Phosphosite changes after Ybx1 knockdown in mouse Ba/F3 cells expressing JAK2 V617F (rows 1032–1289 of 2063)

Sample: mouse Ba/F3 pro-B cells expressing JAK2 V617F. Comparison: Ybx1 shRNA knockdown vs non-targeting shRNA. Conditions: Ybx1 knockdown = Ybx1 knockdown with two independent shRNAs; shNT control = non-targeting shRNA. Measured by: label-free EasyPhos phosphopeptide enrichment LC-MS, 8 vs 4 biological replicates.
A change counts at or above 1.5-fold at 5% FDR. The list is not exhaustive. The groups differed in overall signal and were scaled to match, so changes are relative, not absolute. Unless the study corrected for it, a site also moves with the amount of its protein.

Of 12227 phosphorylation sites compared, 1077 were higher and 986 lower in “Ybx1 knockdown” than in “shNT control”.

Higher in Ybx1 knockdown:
Double-stranded RNA-binding protein Staufen homolog 2 (Stau2 S486) [Q8CJ67]: 1.9x, 4/4 agree; PAXIP1-associated glutamate-rich protein 1A (Pagr1a S233) [Q99L02]: 1.9x, 8/8 agree; Protein aurora borealis (Bora S254) [Q8BS90]: 1.9x, 7/7 agree; Sodium-coupled neutral amino acid symporter 1 (Slc38a1 S49) [Q8K2P7]: 1.9x, 8/8 agree; FMR1-interacting protein NUFIP1 (Nufip1 S331) [Q9QXX8]: 1.9x, 8/8 agree; Synergin gamma (Synrg S809) [Q5SV85]: 1.9x, 6/6 agree; Targeting protein for Xklp2 (Tpx2 S110) [A2APB8]: 1.9x, 8/8 agree; Lysine-specific demethylase 3B (Kdm3b S774) [Q6ZPY7]: 1.9x, 6/6 agree.
Mis18-binding protein 1 (Mis18bp1 T226 and/or T235) [Q80WQ8]: 1.9x, 5/5 agree; Serine/threonine-protein kinase MARK2 (Mark2 S616) [Q05512]: 1.9x, 8/8 agree; H/ACA ribonucleoprotein complex subunit DKC1 (Dkc1 S455) [Q9ESX5]: 1.9x, 8/8 agree; FMR1-interacting protein NUFIP1 (Nufip1 S329 and/or S333) [Q9QXX8]: 1.9x, 8/8 agree; Anaphase-promoting complex subunit 1 (Anapc1 S372) [P53995]: 1.9x, 8/8 agree; Transcriptional regulator ATRX (Atrx S1224) [Q61687]: 1.9x, 8/8 agree; Transcriptional repressor NF-X1 (Nfx1 S130) [B1AY10]: 1.9x, 8/8 agree; WD repeat-containing protein 13 (Wdr13 S70 and/or S74) [Q91V09]: 1.9x, 8/8 agree.
Protein 4.1 (Epb4.1 S151 and/or S153) [A2A842]: 1.9x, 5/6 agree; Constitutive coactivator of PPAR-gamma-like protein 1 (FAM120A S1021) [Q6A0A9]: 1.9x, 7/7 agree; Bromodomain and WD repeat-containing protein 3 (Brwd3 S883 and/or S884 and/or S885) [A2AHJ4]: 1.9x, 8/8 agree; Large ribosomal subunit protein eL32 (Rpl32 S94) [P62911]: 1.9x, 5/5 agree; KH domain-containing, RNA-binding, signal transduction-associated protein 1 (Khdrbs1 S38) [Q60749]: 1.9x, 7/7 agree; MORC family CW-type zinc finger protein 3 (Morc3 S801) [F7BJB9]: 1.9x, 8/8 agree; BMS1 homolog, ribosome assembly protein (Yeast) (Bms1 S642) [Q6PGF5]: 1.9x, 8/8 agree; Microfibrillar-associated protein 1 (Mfap1 S80) [Q9CQU1]: 1.9x, 8/8 agree.
Myb-binding protein 1A (Mybbp1a S562) [Q7TPV4]: 1.9x, 8/8 agree; Tyrosine-protein kinase BTK (Btk S55) [P35991]: 1.9x, 8/8 agree; Rho guanine nucleotide exchange factor 11 (Arhgef11 T702) [Q68FM7]: 1.9x, 8/8 agree; Histone-lysine N-methyltransferase ASH1L (Ash1l S1160) [Q99MY8]: 1.9x, 8/8 agree; Plakophilin-4 (Pkp4 S220) [Q68FH0]: 1.9x, 8/8 agree; Protein ELYS (Ahctf1 T1105) [Q8CJF7]: 1.9x, 7/7 agree; Glutamine and serine-rich protein 1 (Qser1 T1394 and/or S1401) [A0A338P6K9]: 1.9x, 8/8 agree; La-related protein 7 (Larp7 S253) [Q05CL8]: 1.9x, 8/8 agree.
Importin subunit alpha-4 (Kpna3 S56) [O35344]: 1.9x, 8/8 agree; Phosducin-like protein 3 (Pdcl3 S44) [Q8BVF2]: 1.9x, 6/6 agree; RNA-binding protein Raly (Raly S177) [Q64012]: 1.9x, 8/8 agree; La-related protein 7 (Larp7 S256) [Q05CL8]: 1.9x, 8/8 agree; Protein ELYS (Ahctf1 T1224) [Q8CJF7]: 1.9x, 8/8 agree; Mitogen-activated protein kinase kinase kinase 7 (Map3k7 S378) [Q62073]: 1.9x, 5/5 agree; Ribosomal L1 domain-containing protein 1 (Rsl1d1 S403) [Q8BVY0]: 1.9x, 4/4 agree; Prefoldin subunit 4 (Pfdn4 S125) [Q3UWL8]: 1.9x, 8/8 agree.
Denticleless protein homolog (Dtl S622) [Q3TLR7]: 1.9x, 8/8 agree; Serine/arginine-rich splicing factor 6 (Srsf6 S297) [Q3TWW8]: 1.9x, 6/6 agree; Cell cycle and apoptosis regulator protein 2 (Ccar2 S610) [Q8VDP4]: 1.9x, 6/6 agree; Serine/threonine-protein kinase ULK1 (Ulk1 S718) [O70405]: 1.9x, 8/8 agree; RAS protein activator like-3 (Rasal3 S259) [Q8C2K5]: 1.9x, 8/8 agree; Glycogen [starch] synthase, muscle (Gys1 S641) [Q9Z1E4]: 1.9x, 8/8 agree; Actin, cytoplasmic 1 (Actb S60) [P60710]: 1.9x, 8/8 agree; Dihydropyrimidinase-related protein 2 (Dpysl2 S522) [O08553]: 1.9x, 4/4 agree.
Insulin receptor substrate 2 (Irs2 S362) [P81122]: 1.9x, 8/8 agree; Splicing factor 3B subunit 1 (Sf3b1 T434 and/or T436) [Q99NB9]: 1.9x, 8/8 agree; Mediator of DNA damage checkpoint protein 1 (Mdc1 S1128) [Q5PSV9]: 1.9x, 8/8 agree; Chromosome-associated kinesin KIF4 (Kif4 S1136) [P33174]: 1.9x, 8/8 agree; PDZ and LIM domain protein 5 (Pdlim5 S332) [Q8CI51]: 1.9x, 8/8 agree; Ras-responsive element-binding protein 1 (Rreb1 S1363 and/or S1366) [Q3UH06]: 1.9x, 5/5 agree; ATPase family AAA domain-containing protein 5 (Atad5 S740) [Q4QY64]: 1.9x, 8/8 agree; BMP-2-inducible protein kinase (Bmp2k S13) [Q91Z96]: 1.9x, 5/5 agree.
HIRA-interacting protein 3 (Hirip3 S396) [Q8BLH7]: 1.9x, 8/8 agree; Large ribosomal subunit protein P2 (Rplp2 S105) [P99027]: 1.9x, 8/8 agree; Centrosomal protein of 162 kDa (Cep162 S21 and/or S24) [Q6ZQ06]: 1.9x, 8/8 agree; Periodic tryptophan protein 1 homolog (Pwp1 S493) [Q99LL5]: 1.8x, 7/7 agree; UV excision repair protein RAD23 homolog A (Rad23a S133) [P54726]: 1.8x, 5/5 agree; Serine/arginine repetitive matrix protein 1 (Srrm1 S389) [Q52KI8]: 1.8x, 8/8 agree; PDZ and LIM domain protein 5 (Pdlim5 S322) [Q8CI51]: 1.8x, 8/8 agree; Retinoblastoma-like protein 1 (Rbl1 S975) [Q64701]: 1.8x, 6/6 agree.
Coronin-1A (Coro1a S422) [O89053]: 1.8x, 7/7 agree; SWI/SNF-related matrix-associated actin-dependent regulator of chromatin subfamily A containing DEAD/H box 1 (Smarcad1 S124) [Q04692]: 1.8x, 8/8 agree; Proliferation marker protein Ki-67 (Mki67 T3021) [E9PVX6]: 1.8x, 8/8 agree; Centrosome-associated protein 350 (Cep350 S1259) [E9Q309]: 1.8x, 7/8 agree; Ral GTPase-activating protein subunit alpha-1 (Ralgapa1 S1003) [Q6GYP7]: 1.8x, 8/8 agree; Ral guanine nucleotide dissociation stimulator-like 2 (Rgl2 S619) [Q61193]: 1.8x, 8/8 agree; Microtubule-associated protein 1S (Map1s S730) [Q8C052]: 1.8x, 8/8 agree; Serine/arginine repetitive matrix protein 2 (Srrm2 S1453) [Q8BTI8]: 1.8x, 8/8 agree.
AT-rich interactive domain-containing protein 3A (Arid3a T132) [Q62431]: 1.8x, 6/6 agree; Ankyrin repeat domain-containing protein 11 (Ankrd11 S408 and/or T410 and/or S411) [E9Q4F7]: 1.8x, 6/6 agree; Centrosomal protein of 55 kDa (Cep55 S434) [Q8BT07]: 1.8x, 8/8 agree; Nuclear pore complex protein Nup98-Nup96 (Nup98 T1056) [Q6PFD9]: 1.8x, 7/7 agree; Lamin-B1 (Lmnb1 S392) [P14733]: 1.8x, 8/8 agree; (E3-independent) E2 ubiquitin-conjugating enzyme UBE2O (Ube2o S1196) [Q6ZPJ3]: 1.8x, 8/8 agree; Heterogeneous nuclear ribonucleoproteins A2/B1 (Hnrnpa2b1 T145) [O88569]: 1.8x, 6/6 agree; Death-inducer obliterator 1 (Dido1 S1256) [Q8C9B9]: 1.8x, 8/8 agree.
DNA excision repair protein ERCC-6-like (Ercc6l S1080) [Q8BHK9]: 1.8x, 8/8 agree; Dedicator of cytokinesis protein 2 (Dock2 S1729) [Q8C3J5]: 1.8x, 7/7 agree; Cyclin-dependent kinase 13 (Cdk13 T1056) [Q69ZA1]: 1.8x, 8/8 agree; Ral GTPase-activating protein subunit alpha-1 (Ralgapa1 S999) [Q6GYP7]: 1.8x, 8/8 agree; G-protein-signaling modulator 1 (Gpsm1 S490) [Q6IR34]: 1.8x, 8/8 agree; Thyroid hormone receptor-associated protein 3 (Thrap3 S51) [Q569Z6]: 1.8x, 8/8 agree; Protein LYRIC (Mtdh S423) [Q80WJ7]: 1.8x, 8/8 agree; Reticulon-4 (Rtn4 S186) [Q99P72]: 1.8x, 8/8 agree.
Ras-related protein Rab-44 (Rab44 S469) [Q8CB87]: 1.8x, 8/8 agree; SWI/SNF-related matrix-associated actin-dependent regulator of chromatin subfamily A containing DEAD/H box 1 (Smarcad1 S57) [Q04692]: 1.8x, 8/8 agree; DNA topoisomerase 2-alpha (Top2a S1333) [Q01320]: 1.8x, 8/8 agree; Transcriptional regulator ATRX (Atrx S1223) [Q61687]: 1.8x, 8/8 agree; Sin3 histone deacetylase corepressor complex component SDS3 (Suds3 S234) [Q8BR65]: 1.8x, 7/7 agree; DENN domain-containing protein 1C (Dennd1c S725) [Q8CFK6]: 1.8x, 6/6 agree; U2 snRNP-associated SURP motif-containing protein (U2surp T5) [Q6NV83]: 1.8x, 8/8 agree; Splicing factor 3B subunit 1 (Sf3b1 T442) [Q99NB9]: 1.8x, 8/8 agree.
Serine/threonine-protein kinase RIO2 (Riok2 S484) [Q9CQS5]: 1.8x, 8/8 agree; HIRA-interacting protein 3 (Hirip3 S205 and/or S208) [Q8BLH7]: 1.8x, 8/8 agree; Pogo transposable element with ZNF domain (Pogz S442) [Q8BZH4]: 1.8x, 8/8 agree; Signal-induced proliferation-associated 1-like protein 1 (Sipa1l1 S1149) [Q8C0T5]: 1.8x, 8/8 agree; Spermatid perinuclear RNA-binding protein (Strbp S470) [Q91WM1]: 1.8x, 8/8 agree; Bromodomain-containing protein 4 (Brd4 S1067) [Q9ESU6]: 1.8x, 8/8 agree; Paired amphipathic helix protein Sin3b (Sin3b S667 and/or S670) [Q62141]: 1.8x, 7/7 agree; Thyroid hormone receptor-associated protein 3 (Thrap3 S330) [Q569Z6]: 1.8x, 8/8 agree.
DNA topoisomerase 2-alpha (Top2a S1328) [Q01320]: 1.8x, 8/8 agree; Mediator of DNA damage checkpoint protein 1 (Mdc1 T1132) [Q5PSV9]: 1.8x, 8/8 agree; Interferon regulatory factor 2-binding protein 1 (Irf2bp1 S384) [Q8R3Y8]: 1.8x, 8/8 agree; Golgi-specific brefeldin A-resistance guanine nucleotide exchange factor 1 (Gbf1 S1790) [Q6DFZ1]: 1.8x, 4/4 agree; Acetyl-CoA carboxylase 1 (Acaca S1258) [Q5SWU9]: 1.8x, 7/7 agree; Plakophilin-4 (Pkp4 S280) [Q68FH0]: 1.8x, 8/8 agree; Thyroid hormone receptor-associated protein 3 (Thrap3 S935) [Q569Z6]: 1.8x, 8/8 agree; Alpha-adducin (Add1 S436) [Q9QYC0]: 1.8x, 8/8 agree.
Unconventional myosin-IXb (Myo9b S1264) [Q9QY06]: 1.8x, 8/8 agree; HIRA-interacting protein 3 (Hirip3 S331) [Q8BLH7]: 1.8x, 7/7 agree; Ras-related protein Rab-8B (Rab8b S111) [P61028]: 1.8x, 7/7 agree; Eukaryotic elongation factor 2 kinase (Eef2k S395) [O08796]: 1.8x, 8/8 agree; Serine/threonine-protein kinase PRP4 homolog (Prp4k S258) [Q61136]: 1.8x, 6/6 agree; Zinc finger C2HC domain-containing protein 1A (Zc2hc1a S222) [Q8BJH1]: 1.8x, 3/3 agree; Myelin expression factor 2 (Myef2 S16) [Q8C854]: 1.8x, 8/8 agree; Peptidyl-prolyl cis-trans isomerase G (Ppig S254 and/or S255 and/or S257) [A2AR02]: 1.8x, 7/7 agree.
Sentrin-specific protease 7 (Senp7 S413) [Q8BUH8]: 1.8x, 7/7 agree; DNA mismatch repair protein Msh6 (Msh6 S227) [P54276]: 1.8x, 8/8 agree; Zinc finger protein 644 (Zfp644 S996) [E9QA22]: 1.8x, 8/8 agree; Serine/arginine repetitive matrix protein 2 (Srrm2 S179) [Q8BTI8]: 1.8x, 6/6 agree; Syndetin (Vps50 S498) [Q8CI71]: 1.8x, 6/6 agree; Regulation of nuclear pre-mRNA domain-containing protein 2 (Rprd2 S947) [Q6NXI6]: 1.8x, 8/8 agree; UV excision repair protein RAD23 homolog A (Rad23a S123) [P54726]: 1.8x, 7/7 agree; Rab5 GDP/GTP exchange factor (Rabgef1 S124) [Q9JM13]: 1.8x, 8/8 agree.
Protein NDRG3 (Ndrg3 S341) [Q9QYF9]: 1.8x, 3/3 agree.

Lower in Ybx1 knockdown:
Breast cancer type 2 susceptibility protein homolog (Brca2 S901) [P97929]: 1.9x, 4/4 agree; Zinc finger protein 609 (Znf609 S1287) [Q8BZ47]: 1.9x, 8/8 agree; Zinc finger protein 592 (Znf592 S142) [Q8BHZ4]: 1.9x, 8/8 agree; Caspase-7 (Casp7 S44) [P97864]: 1.9x, 8/8 agree; U3 small nucleolar ribonucleoprotein protein MPP10 (Mphosph10 S346) [Q810V0]: 1.9x, 6/6 agree; mRNA decay activator protein ZFP36L2 (Zfp36l2 S127) [P23949]: 1.9x, 4/4 agree; Serine/threonine-protein phosphatase 2A 56 kDa regulatory subunit beta isoform (Ppp2r5b S46) [Q6PD28]: 1.9x, 8/8 agree; Retinoblastoma-associated protein (Rb1 S243) [P13405]: 1.9x, 8/8 agree; BCL2/adenovirus E1B 19 kDa protein-interacting protein 3 (Bnip3 S79) [O55003]: 1.9x, 8/8 agree; Microtubule-actin cross-linking factor 1, isoforms 1/2/3/4 (Macf1 S3082) [Q9QXZ0]: 1.9x, 8/8 agree; Erythropoietin receptor (Epor S419) [P14753]: 1.9x, 7/7 agree; Pleckstrin homology domain-containing family A member 7 (Plekha7 S601) [Q3UIL6]: 1.9x, 4/4 agree; Chromobox protein homolog 8 (Cbx8 S164) [Q9QXV1]: 1.9x, 7/7 agree; Centromere-associated protein E (Cenpe S2426) [Q6RT24]: 1.9x, 8/8 agree; Microcephalin (Mcph1 S273) [Q7TT79]: 1.9x, 8/8 agree; Synergin gamma (Synrg S576) [Q5SV85]: 1.9x, 8/8 agree; Polynucleotide 5'-hydroxyl-kinase NOL9 (Nol9 S128) [Q3TZX8]: 1.9x, 7/8 agree; Large proline-rich protein BAG6 (Bag6 S1103) [Q9Z1R2]: 1.9x, 8/8 agree; ETS translocation variant 3 (Etv3 S245 and/or S250) [Q8R4Z4]: 1.9x, 8/8 agree; Small ribosomal subunit protein uS10 (Rps20 T9) [P60867]: 1.9x, 3/3 agree; Protein LSM14 homolog A (Lsm14a T194) [Q8K2F8]: 1.9x, 6/6 agree; N-lysine methyltransferase SETD6 (Setd6 S14) [Q9CWY3]: 1.9x, 6/6 agree; Growth factor receptor-bound protein 7 (Grb7 S86) [Q03160]: 1.9x, 8/8 agree; BAH and coiled-coil domain-containing protein 1 (Bahcc1 S2114) [Q3UHR0]: 1.9x, 8/8 agree; Rootletin (Crocc T496 and/or S501) [Q8CJ40]: 1.9x, 2/2 agree; Ubiquitin-conjugating enzyme E2 E3 (Ube2e3 S8) [P52483]: 1.9x, 7/7 agree; Inosine-5'-monophosphate dehydrogenase 2 (Impdh2 S159) [P24547]: 1.9x, 8/8 agree.
Transmembrane protein 94 (Tmem94 S517) [Q7TSH8]: 1.9x, 7/7 agree; Selenocysteine insertion sequence-binding protein 2-like (Secisbp2l S897) [Q6A098]: 1.9x, 7/7 agree; DNA-binding protein RFX7 (Rfx7 T988) [F8VPJ6]: 1.8x, 6/6 agree; Zinc fingers and homeoboxes protein 1 (Zhx1 S640) [P70121]: 1.8x, 7/7 agree; FRY like transcription coactivator (Fryl S1982) [F8VQ05]: 1.8x, 8/8 agree; Guanine nucleotide-binding protein-like 3 (Gnl3 S109) [Q8CI11]: 1.8x, 7/7 agree; Ran-binding protein 9 (Ranbp9 S408) [P69566]: 1.8x, 8/8 agree; Zinc finger protein 800 (Znf800 S337) [Q0VEE6]: 1.8x, 8/8 agree; Striatin-3 (Strn3 S257) [Q9ERG2]: 1.8x, 7/7 agree; FRY like transcription coactivator (Fryl S1979) [F8VQ05]: 1.8x, 7/7 agree; Solute carrier family 35 member C2 (Slc35c2 S335) [Q8VCX2]: 1.8x, 8/8 agree; Histone deacetylase 5 (Hdac5 S600) [Q9Z2V6]: 1.8x, 4/4 agree; Polypyrimidine tract-binding protein 1 (Ptbp1 S140) [P17225]: 1.8x, 8/8 agree; YEATS domain-containing protein 2 (Yeats2 S151) [Q3TUF7]: 1.8x, 2/2 agree; Eukaryotic elongation factor 2 kinase (Eef2k S365) [O08796]: 1.8x, 8/8 agree; Protein PML (Pml T424) [Q60953]: 1.8x, 3/3 agree; Serine/arginine repetitive matrix protein 2 (Srrm2 S1097) [Q8BTI8]: 1.8x, 8/8 agree; Inactive tyrosine-protein kinase PRAG1 (Prag1 S131) [Q571I4]: 1.8x, 4/4 agree; Transcription initiation factor TFIID subunit 10 (Taf10 S44) [Q8K0H5]: 1.8x, 8/8 agree; Kinesin-like protein KIF15 (Kif15 T1144) [Q6P9L6]: 1.8x, 7/7 agree; RNA-binding protein 10 (Rbm10 S89) [Q99KG3]: 1.8x, 8/8 agree; Synaptotagmin-like protein 3 (Sytl3 S242) [Q99N48]: 1.8x, 8/8 agree; RNA binding motif protein 6 (Rbm6 S888) [S4R1W5]: 1.8x, 8/8 agree; Lysine-specific demethylase 2B (Kdm2b S447) [Q6P1G2]: 1.8x, 8/8 agree; Glycogen [starch] synthase, muscle (Gys1 S672) [Q9Z1E4]: 1.8x, 7/7 agree; Fanconi anemia group J protein homolog (Brip1 S197) [Q5SXJ3]: 1.8x, 8/8 agree; ORC ubiquitin ligase 1 (Obi1 S210) [Q8K2Y0]: 1.8x, 8/8 agree.
Synaptotagmin-like protein 3 (Sytl3 S202) [Q99N48]: 1.8x, 8/8 agree; BCL-6 corepressor-like protein 1 (Bcorl1 S1474) [A2AQH4]: 1.8x, 3/3 agree; Histone deacetylase 3 (Hdac3 S74) [O88895]: 1.8x, 6/6 agree; WASH complex subunit 2 (Washc2 T833) [Q6PGL7]: 1.8x, 8/8 agree; Intermembrane lipid transfer protein VPS13B (Vps13b S3025) [Q80TY5]: 1.8x, 8/8 agree; Apoptotic chromatin condensation inducer in the nucleus (Acin1 T417) [Q9JIX8]: 1.8x, 7/7 agree; Target of Myb1 membrane trafficking protein (Tom1 S462) [O88746]: 1.8x, 6/6 agree; Oxysterol-binding protein (Osbpl3 S405) [Q9DBS9]: 1.8x, 5/5 agree; E3 ubiquitin-protein ligase Topors (Topors S502) [Q80Z37]: 1.8x, 8/8 agree; Layilin (Layn S299) [Q8C351]: 1.8x, 8/8 agree; UPF0690 protein C1orf52 homolog (Q9CWU4 S156): 1.8x, 8/8 agree; Recombining binding protein suppressor of hairless (Rbpj S8) [P31266]: 1.8x, 8/8 agree; Serine/threonine-protein phosphatase 4 regulatory subunit 3A (Ppp4r3a S117 and/or S126) [Q6P2K6]: 1.8x, 7/7 agree; CLIP-associating protein 2 (Clasp2 S947) [Q8BRT1]: 1.8x, 8/8 agree; Phosphatidylinositol 3,4,5-trisphosphate 5-phosphatase 1 (Inpp5d S246) [Q9ES52]: 1.8x, 8/8 agree; Chromodomain-helicase-DNA-binding protein 4 (Chd4 S508) [Q6PDQ2]: 1.8x, 7/7 agree; Acyl-Coenzyme A binding domain containing 4 (Acbd4 S122) [B0QZY4]: 1.8x, 5/5 agree; Ribosomal RNA small subunit methyltransferase NEP1 (Emg1 S5) [O35130]: 1.8x, 7/7 agree; Protein PRRC2A (Prrc2a S1217) [Q7TSC1]: 1.8x, 7/7 agree; Spastin (Spast S243) [Q9QYY8]: 1.8x, 6/6 agree; Nucleoprotein TPR (Tpr S2223) [F6ZDS4]: 1.8x, 8/8 agree; TP53-binding protein 1 (Tp53bp1 S533) [P70399]: 1.8x, 8/8 agree; Immunoglobulin-binding protein 1 (Igbp1 S4) [Q61249]: 1.8x, 8/8 agree; Erythropoietin receptor (Epor S421) [P14753]: 1.8x, 8/8 agree; Treacle protein (Tcof1 S1216) [O08784]: 1.8x, 8/8 agree; SH3 domain-binding protein 5 (Sh3bp5 S354) [Q9Z131]: 1.8x, 3/3 agree; HIRA-interacting protein 3 (Hirip3 S281) [Q8BLH7]: 1.8x, 8/8 agree.
Serine/threonine-protein kinase PRP4 homolog (Prp4k S21) [Q61136]: 1.8x, 8/8 agree; RNA polymerase II elongation factor ELL2 (Ell2 S304) [Q3UKU1]: 1.8x, 6/6 agree; DNA fragmentation factor subunit alpha (Dffa S314) [O54786]: 1.8x, 7/7 agree; Zinc finger protein 800 (Znf800 S645) [Q0VEE6]: 1.8x, 5/5 agree; MICAL-like protein 2 (Micall2 T831) [Q3TN34]: 1.8x, 5/5 agree; TSC22 domain family protein 4 (Tsc22d4 S271) [Q9EQN3]: 1.8x, 8/8 agree; Microtubule-actin cross-linking factor 1, isoforms 1/2/3/4 (Macf1 S3085) [Q9QXZ0]: 1.8x, 8/8 agree; Kelch domain-containing protein 4 (Klhdc4 S62) [Q921I2]: 1.8x, 8/8 agree; Calpastatin (Cast S303) [P51125]: 1.8x, 8/8 agree; Zinc finger protein 592 (Znf592 S146) [Q8BHZ4]: 1.8x, 8/8 agree; B-cell CLL/lymphoma 9 protein (Bcl9 T315) [Q9D219]: 1.8x, 8/8 agree; Prelamin-A/C (Lmna T416) [P48678]: 1.8x, 5/5 agree; Zinc finger protein 407 (Zfp407 S221) [G3UVV3]: 1.8x, 3/3 agree; TATA box-binding protein-associated factor RNA polymerase I subunit C (Taf1c S575) [Q6PDZ2]: 1.8x, 3/3 agree; Metastasis-associated protein MTA1 (Mta1 S576) [Q8K4B0]: 1.8x, 8/8 agree; Integrin beta-1-binding protein 1 (Itgb1bp1 S25) [O35671]: 1.8x, 7/7 agree; Protein LYRIC (Mtdh S110) [Q80WJ7]: 1.8x, 8/8 agree; Pleckstrin homology domain-containing family A member 2 (Plekha2 S184) [Q9ERS5]: 1.8x, 8/8 agree; G patch domain-containing protein 2 (Gpatch2 S33) [Q7TQC7]: 1.8x, 8/8 agree; Eukaryotic translation initiation factor 4 gamma, 3 (Eif4g3 S472) [Q80XI3]: 1.8x, 7/7 agree; Zinc finger protein 592 (Znf592 S145) [Q8BHZ4]: 1.8x, 8/8 agree; Protein PAXX (Paxx S150) [Q8K0Y7]: 1.8x, 7/7 agree; Ubiquitin carboxyl-terminal hydrolase 10 (Usp10 S541) [P52479]: 1.8x, 8/8 agree; Treacle protein (Tcof1 S1263) [O08784]: 1.8x, 6/6 agree; Phosphoglycerate mutase 1 (Pgam1 S118) [Q9DBJ1]: 1.8x, 8/8 agree; Protein SON (Son S2147) [Q9QX47]: 1.8x, 8/8 agree; Protein transport protein Sec16A (Sec16a S1028) [E9QAT4]: 1.7x, 8/8 agree.
Mitogen-activated protein kinase 14 (Mapk14 S2) [P47811]: 1.7x, 7/7 agree; tRNA (guanine(26)-N(2))-dimethyltransferase (Trmt1 S121) [Q3TX08]: 1.7x, 8/8 agree; TBC1 domain family member 22A (Tbc1d22a S166) [Q8R5A6]: 1.7x, 7/8 agree; Cofilin-1 (Cfl1 T25) [P18760]: 1.7x, 8/8 agree; Protein phosphatase 1G (Ppm1g S201) [Q61074]: 1.7x, 5/5 agree; SNF-related serine/threonine-protein kinase (Snrk S351) [Q8VDU5]: 1.7x, 8/8 agree; Serine/threonine-protein phosphatase 1 regulatory subunit 10 (Ppp1r10 S382) [Q80W00]: 1.7x, 7/7 agree; Phosphatidylinositol 4-phosphate 5-kinase type-1 alpha (Pip5k1a S443) [P70182]: 1.7x, 4/4 agree; Bromodomain and WD repeat-containing protein 1 (Brwd1 T1853) [Q921C3]: 1.7x, 8/8 agree; 17S U2 SnRNP complex component HTATSF1 (Htatsf1 S621) [Q8BGC0]: 1.7x, 5/5 agree; B-cell CLL/lymphoma 9-like protein (Bcl9l S88) [Q67FY2]: 1.7x, 8/8 agree; Influenza virus NS1A-binding protein homolog (Ivns1abp S326) [Q920Q8]: 1.7x, 8/8 agree; Centrosomal protein of 170 kDa protein B (Cep170b S965) [Q80U49]: 1.7x, 6/6 agree; B-cell CLL/lymphoma 9-like protein (Bcl9l S25) [Q67FY2]: 1.7x, 5/5 agree; RNA binding motif protein, X-linked-like-1 (Rbmxl1 S186) [Q91VM5]: 1.7x, 8/8 agree; Splicing factor 3B subunit 1 (Sf3b1 S194) [Q99NB9]: 1.7x, 7/7 agree; SID1 transmembrane family member 2 (Sidt2 S389) [Q8CIF6]: 1.7x, 8/8 agree; Polymerase delta-interacting protein 3 (Poldip3 S368) [Q8BG81]: 1.7x, 7/7 agree; Zinc finger protein 687 (Znf687 T432) [Q9D2D7]: 1.7x, 5/5 agree; Transmembrane channel-like protein 8 (Tmc8 S658) [Q7TN58]: 1.7x, 7/7 agree; BRCA2-interacting transcriptional repressor EMSY (Emsy S173) [Q8BMB0]: 1.7x, 8/8 agree.